Title: Caenorhabditis elegans DNA topoisomerase (CELE_Y48C3A.14)

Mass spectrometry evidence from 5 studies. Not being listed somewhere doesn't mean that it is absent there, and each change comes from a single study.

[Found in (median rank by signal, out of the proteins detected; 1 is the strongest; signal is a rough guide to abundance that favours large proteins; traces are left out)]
young adult | #1200 of 5200 (2 studies, 600 to 1900)
whole organism | #2400 of 4200 (2 studies, 2200 to 2600)
whole animal | #3100 of 6000 (1 study)